Title: Tyrosine phosphosites in mouse primary CD4+ T cells 5 minutes after TCR cross-linking versus unstimulated

Mouse CD4+ T cells were purified, expanded briefly with anti-CD3 and anti-CD28 and rested in IL-2. They were then stimulated for 300 seconds by cross-linking anti-CD3 and anti-CD4 antibodies with streptavidin. Tyrosine-phosphorylated peptides, enriched by TiO2 followed by phosphotyrosine immunoprecipitation, were compared with those from unstimulated cells by label-free quantification.

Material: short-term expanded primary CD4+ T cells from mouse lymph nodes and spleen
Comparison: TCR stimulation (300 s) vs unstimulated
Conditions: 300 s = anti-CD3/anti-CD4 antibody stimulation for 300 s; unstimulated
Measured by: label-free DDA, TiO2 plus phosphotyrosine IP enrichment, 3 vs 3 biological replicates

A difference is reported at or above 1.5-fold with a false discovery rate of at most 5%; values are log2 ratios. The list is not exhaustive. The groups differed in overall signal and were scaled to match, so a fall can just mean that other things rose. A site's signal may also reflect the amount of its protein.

Of 77 phosphorylation sites compared, 10 were higher and 7 lower in “300 s” than in “unstimulated”.

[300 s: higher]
T-cell surface glycoprotein CD3 epsilon chain (Cd3e Y181) [P22646]: +5.5, 3/3 agree, q=0.001; T-cell surface glycoprotein CD3 delta chain (Cd3d Y149) [P04235]: +5.0, 2/2 agree, q=0.01; Mitogen-activated protein kinase 3 (Mapk3 Y205) [Q63844]: +4.8, 3/3 agree, q=0.04; T-cell surface glycoprotein CD3 zeta chain (Cd247 Y142) [P24161]: +4.4, 3/3 agree, q=0.04; Ubiquitin-associated and SH3 domain-containing protein A (Ubash3a Y9) [Q3V3E1]: +4.1, 2/2 agree, q=0.05; RanBP-type and C3HC4-type zinc finger-containing protein 1 (Rbck1 Y328) [Q9WUB0]: +3.0, 2/2 agree, q=0.04; E3 ubiquitin-protein ligase CBL (Cbl Y672) [P22682]: +2.6, 2/2 agree, q=0.04; Intersectin-2 (Itsn2 Y554) [Q9Z0R6]: +2.1, 3/3 agree, q=0.03; T-cell surface glycoprotein CD5 (Cd5 Y452) [P13379]: +1.4, 2/2 agree, q=0.05; Activated CDC42 kinase 1 (Tnk2 Y842) [O54967]: +1.2, 3/3 agree, q=0.04.

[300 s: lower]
SLAM family member 5 (Cd84 Y265) [Q18PI6]: -1.6, 2/2 agree, q=0.05; Glutathione peroxidase 1 (Gpx1 Y147) [P11352]: -1.3, 3/3 agree, q=0.04; Src kinase-associated phosphoprotein 1 (Skap1 Y142) [Q3UUV5]: -1.0, 3/3 agree, q=0.04; Kelch repeat and BTB domain-containing protein 11 (Kbtbd11 Y243) [Q8BNW9]: -0.9, 3/3 agree, q=0.04; U1 small nuclear ribonucleoprotein 70 kDa (Snrnp70 Y126) [Q62376]: -0.9, 3/3 agree, q=0.04; Vasodilator-stimulated phosphoprotein (Vasp Y39) [P70460]: -0.8, 3/3 agree, q=0.04; Receptor-type tyrosine-protein phosphatase C (Ptprc Y672) [P06800]: -0.7, 3/3 agree, q=0.05.

Phosphorylation of the CD3 delta, epsilon and zeta chains is strong at five minutes, alongside sites on ERK1, Ubash3a, Cbl and the ubiquitin ligase component Rbck1 (HOIL-1). Intersectin-2 Y554, on an endocytic adaptor protein, is clearly increased. The receptor-type phosphatase CD45 (Ptprc) Y672 is among the few sites that fall.